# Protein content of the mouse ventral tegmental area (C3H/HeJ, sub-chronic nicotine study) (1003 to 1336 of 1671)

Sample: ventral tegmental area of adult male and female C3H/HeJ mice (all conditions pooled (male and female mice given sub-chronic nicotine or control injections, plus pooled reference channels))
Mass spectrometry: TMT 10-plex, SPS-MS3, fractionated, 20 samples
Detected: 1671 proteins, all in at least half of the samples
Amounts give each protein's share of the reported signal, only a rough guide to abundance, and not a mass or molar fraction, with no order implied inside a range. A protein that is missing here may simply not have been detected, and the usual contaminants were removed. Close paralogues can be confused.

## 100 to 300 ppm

| symbol | protein id |
| --- | --- |
| Abhd10 | Q6PE15 |
| Aco1 | P28271 |
| Anln | Q8K298 |
| Ap1m1 | P35585 |
| Ap3b2 | Q9JME5 |
| Arpc1a | Q9R0Q6 |
| Atg3 | Q9CPX6 |
| Atp1b3 | P97370 |
| Blvrb | Q923D2 |
| Calb1 | P12658 |
| Capza1 | P47753 |
| Cep170 | Q6A065 |
| Chl1 | P70232 |
| Ckap5 | A2AGT5 |
| Clasp1 | Q80TV8 |
| Cops5 | O35864 |
| Csnk2b | P67871 |
| Cyb5a | P56395 |
| Dctn3 | Q9Z0Y1 |
| Ddx3y/D1Pas1/Ddx3x | Q62095 |
| Dpp10 | Q6NXK7 |
| Dusp3 | Q9D7X3 |
| Eea1 | Q8BL66 |
| Elob | P62869 |
| Eloc | P83940 |
| Fah | P35505 |
| Fkbp4 | P30416 |
| Fkbp8 | O35465 |
| Git1 | Q68FF6 |
| Gpx4 | O70325 |
| Grb2 | Q60631 |
| Hddc3 | Q9D114 |
| Hgs | Q99LI8 |
| Hmox2 | O70252 |
| Iars2 | Q8BIJ6 |
| Inpp1 | P49442 |
| Iqsec3 | Q3TES0 |
| Itpa | Q9D892 |
| Khdrbs1/Khdrbs2 | Q60749 |
| Kif21a | Q9QXL2 |
| Lbh | Q9CX60 |
| Lgi3 | Q8K406 |
| Lonp1 | Q8CGK3 |
| Lrpprc | Q6PB66 |
| Lypla2 | Q9WTL7 |
| Mapre1 | Q61166 |
| Myh9 | Q8VDD5 |
| Nans | Q99J77 |
| Ndrg1 | Q62433 |
| Ndrg3 | Q9QYF9 |
| Ndrg4 | Q8BTG7 |
| Ndufc2 | Q9CQ54 |
| Nfs1 | Q9Z1J3 |
| Nol3 | Q9D1X0 |
| Nudt3 | Q9JI46 |
| Pacs1 | Q8K212 |
| Pacsin2 | Q9WVE8 |
| Pafah1b3 | Q61205 |
| Pck2 | Q8BH04 |
| Picalm | Q7M6Y3 |
| Pin1 | Q9QUR7 |
| Ppp1r14a | Q91VC7 |
| Ppp1r9b | Q6R891 |
| Ppp2r5e | Q61151 |
| Ppp3cb | P48453 |
| Prkcsh | O08795 |
| Prmt1/Prmt8 | Q9JIF0 |
| Prpsap2 | Q8R574 |
| Psmb6 | Q60692 |
| Psmd14 | O35593 |
| Psmd5 | Q8BJY1 |
| Ptms | Q9D0J8 |
| Ptprn | Q60673 |
| Pycr3 | Q9DCC4 |
| Rabggta | Q9JHK4 |
| Rnf14 | Q9JI90 |
| Rpl10/Rpl10l | Q6ZWV3 |
| Rpl10a | P53026 |
| Rpl34 | Q9D1R9 |
| Rpl36a | P83882 |
| Rpl4 | Q9D8E6 |
| Rpn1 | Q91YQ5 |
| Rps9 | Q6ZWN5 |
| Snx12 | O70493 |
| Snx27 | Q3UHD6 |
| Spr | Q64105 |
| Stam | P70297 |
| Stub1 | Q9WUD1 |
| Tbca | P48428 |
| Thop1 | Q8C1A5 |
| Tiprl | Q8BH58 |
| Tln1 | P26039 |
| Tmem163 | Q8C996 |
| Tmem30a | Q8VEK0 |
| Tsfm | Q9CZR8 |
| Txnrd1 | Q9JMH6 |
| Ube2k | P61087 |
| Ube2l3 | P68037 |
| Ubqln2 | Q9QZM0 |
| Vars1 | Q9Z1Q9 |
| Wdr7 | Q920I9 |

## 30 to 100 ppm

| symbol | accession |
| --- | --- |
| Abcb1a/Abcb1b | P21447 |
| Acot1/Acot2/Acot6/… | O55137 |
| Add3 | Q9QYB5 |
| Adprh | P54923 |
| Agpat3 | Q9D517 |
| Alg2 | Q9DBE8 |
| Ap1g1 | P22892 |
| Arhgap1 | Q5FWK3 |
| Arl6ip5 | Q8R5J9 |
| Arl8b | Q9CQW2 |
| Armc6 | Q8BNU0 |
| Arpc5 | Q9CPW4 |
| Asl | Q91YI0 |
| Atad1 | Q9D5T0 |
| Atg2b | Q80XK6 |
| Atp5mg | Q9CPQ8 |
| Atxn10 | P28658 |
| Atxn2 | O70305 |
| Bag6 | Q9Z1R2 |
| Bcap31 | Q61335 |
| Bdh1 | Q80XN0 |
| C1qbp | O35658 |
| Carhsp1 | Q9CR86 |
| Cask | O70589 |
| Cat | P24270 |
| Cdk18/Cdk17 | Q04899 |
| Chgb | P16014 |
| Chmp4b | Q9D8B3 |
| Cit | P49025 |
| Clint1 | Q99KN9 |
| Clybl | Q8R4N0 |
| Cops2 | P61202 |
| Cops6 | O88545 |
| Cops7a | Q9CZ04 |
| Cops8 | Q8VBV7 |
| Coq9 | Q8K1Z0 |
| Cpm | Q80V42 |
| Creld1 | Q91XD7 |
| Crym | O54983 |
| Csde1 | Q91W50 |
| Csnk2a1 | Q60737 |
| Ctnnd2 | O35927 |
| Cyb5r1 | Q9DB73 |
| Dag1 | Q62165 |
| Diras1 | Q91Z61 |
| Dlgap3 | Q6PFD5 |
| Dnaja1 | P63037 |
| Dnaja2 | Q9QYJ0 |
| Dnaja3 | Q99M87 |
| Dpp3 | Q99KK7 |
| Echdc1 | Q9D9V3 |
| Eif2s1 | Q6ZWX6 |
| Eif3c | Q8R1B4 |
| Eif3j1/Eif3j2 | Q3UGC7 |
| Eprs1 | Q8CGC7 |
| Erlin2 | Q8BFZ9 |
| Esd | Q9R0P3 |
| Ethe1 | Q9DCM0 |
| Fabp7 | P51880 |
| Fam136a | Q9CR98 |
| Farp1 | F8VPU2 |
| Farsb | Q9WUA2 |
| Fbxo2 | Q80UW2 |
| Fga | E9PV24 |
| Fgf1 | P61148 |
| Fkbp2 | P45878 |
| Fubp1 | Q91WJ8 |
| Get3 | O54984 |
| Gimap8 | Q75N62 |
| Gipc1 | Q9Z0G0 |
| Glg1 | Q61543 |
| Glrx5 | Q80Y14 |
| Gmpr/Gmpr2 | Q9DCZ1 |
| Gna11 | P21278 |
| Gnpda1 | O88958 |
| Gpd1 | P13707 |
| Grcc10 | O35127 |
| Grhpr | Q91Z53 |
| Gria2/Gria1 | P23819 |
| Grpel1 | Q99LP6 |
| Gsr | P47791 |
| Gyg1 | Q9R062 |
| H2bu2/H2bc26/H2bc21 | Q9D2U9 |
| Hapln4 | Q80WM4 |
| Hccs | P53702 |
| Hdgfl3 | Q9JMG7 |
| Hdhd2 | Q3UGR5 |
| Hnrnpa0 | Q9CX86 |
| Hnrnph2 | P70333 |
| Hnrnpul2 | Q00PI9 |
| Hsd17b4 | P51660 |
| Hspb1 | P14602 |
| Hspg2 | Q05793 |
| Iba57 | Q8CAK1 |
| Ighm | P01872 |
| Inpp4a | Q9EPW0 |
| Ipo5 | Q8BKC5 |
| Isca1 | Q9D924 |
| Isca2 | Q9DCB8 |
| Iscu | Q9D7P6 |
| Isoc1 | Q91V64 |
| Itsn1 | Q9Z0R4 |
| Kars1 | Q99MN1 |
| Kiaa0513 | Q8R0A7 |
| Klc1 | O88447 |
| Lamb2 | Q61292 |
| Lamc1 | P02468 |
| Lancl2 | Q9JJK2 |
| Lmnb2 | P21619 |
| Lrrc57 | Q9D1G5 |
| Lta4h | P24527 |
| Macf1 | Q9QXZ0 |
| Macrod1 | Q922B1 |
| Macroh2a2 | Q8CCK0 |
| Mapk10/Mapk8/Mapk9 | Q61831 |
| Mapk3 | Q63844 |
| Mccc2 | Q3ULD5 |
| Mrrf | Q9D6S7 |
| Mtap | Q9CQ65 |
| Myef2 | Q8C854 |
| Myh14 | Q6URW6 |
| Ncan | P55066 |
| Ndufaf2 | Q59J78 |
| Ndufb8 | Q9D6J5 |
| Nlgn2 | Q69ZK9 |
| Nmt1 | O70310 |
| Nono | Q99K48 |
| Nrxn1 | Q9CS84 |
| Nrxn3 | Q6P9K9 |
| Nudt11/Nudt10 | P0C028 |
| Nutf2 | P61971 |
| Ogt | Q8CGY8 |
| Pa2g4 | P50580 |
| Padi2 | Q08642 |
| Pak3 | Q61036 |
| Pcbd1 | P61458 |
| Pcyt2 | Q922E4 |
| Pde1b | Q01065 |
| Pde2a | Q922S4 |
| Pdia4 | P08003 |
| Pex5l | Q8C437 |
| Pfdn5 | Q9WU28 |
| Pfkl | P12382 |
| Pgls | Q9CQ60 |
| Pi4ka | E9Q3L2 |
| Pip5k1c | O70161 |
| Plaa | P27612 |
| Ppm1f | Q8CGA0 |
| Ppm1h | Q3UYC0 |
| Ppme1 | Q8BVQ5 |
| Praf2 | Q9JIG8 |
| Prpf19 | Q99KP6 |
| Psd3 | Q2PFD7 |
| Psmb4 | P99026 |
| Psmd2 | Q8VDM4 |
| Ptpn23 | Q6PB44 |
| Ptprn2 | P80560 |
| Ptprs | B0V2N1 |
| Pycr2 | Q922Q4 |
| Rab8a | P55258 |
| Ranbp1 | P34022 |
| Rars1 | Q9D0I9 |
| Rbbp4/Rbbp7 | Q60972 |
| Retreg2 | Q6NS82 |
| Rmdn3 | Q3UJU9 |
| Rnpep | Q8VCT3 |
| Rpl13a | P19253 |
| Rpl15 | Q9CZM2 |
| Rpl22 | P67984 |
| Rplp1 | P47955 |
| Rps13 | P62301 |
| Rps14 | P62264 |
| Rps18 | P62270 |
| Rps21 | Q9CQR2 |
| Rps4x | P62702 |
| RTRAF | Q9CQE8 |
| S100a1 | P56565 |
| S100a13 | P97352 |
| Safb/Safb2 | D3YXK2 |
| Sbf1 | Q6ZPE2 |
| Scn1b | P97952 |
| Scn9a/Scn4a | Q62205 |
| Sec23a | Q01405 |
| Sec31a | Q3UPL0 |
| Septin9 | Q80UG5 |
| Sh3gl3 | Q62421 |
| Shank1 | D3YZU1 |
| Slc1a4 | O35874 |
| Slc25a25 | A2ASZ8 |
| Slc38a3 | Q9DCP2 |
| Slc44a1 | Q6X893 |
| Slc6a17 | Q8BJI1 |
| Slc8a1 | P70414 |
| Sms | P97355 |
| Snx3 | O70492 |
| Snx5 | Q9D8U8 |
| Sord | Q64442 |
| Sptb | P15508 |
| Src | P05480 |
| Srgap3 | Q812A2 |
| Sst | P60041 |
| Stk39 | Q9Z1W9 |
| Stoml2 | Q99JB2 |
| Stxbp6 | Q8R3T5 |
| Sult4a1 | P63046 |
| Sypl1 | O09117 |
| Timm50 | Q9D880 |
| Tjp1 | P39447 |
| Tmed10 | Q9D1D4 |
| Tmem65 | Q4VAE3 |
| Tmx2 | Q9D710 |
| Tnik/Map4k4/Mink1 | P83510 |
| Traf3 | Q60803 |
| Trappc3 | O55013 |
| Trim28 | Q62318 |
| Trpm6 | Q8CIR4 |
| Ttc1 | Q91Z38 |
| Twf2 | Q9Z0P5 |
| Ubap2l | Q80X50 |
| Ube2d2/Ube2d3/Ube2d2b | P62838 |
| Ube2i | P63280 |
| Ube2j1 | Q9JJZ4 |
| Ubqln1 | Q8R317 |
| Ubxn4 | Q8VCH8 |
| Ubxn6 | Q99PL6 |
| Usp15 | Q8R5H1 |
| Vbp1 | P61759 |
| Vim | P20152 |
| Vps51 | Q3UVL4 |
| Vta1 | Q9CR26 |
| Wasf3 | Q8VHI6 |
| Wipf2 | Q6PEV3 |
| Ykt6 | Q9CQW1 |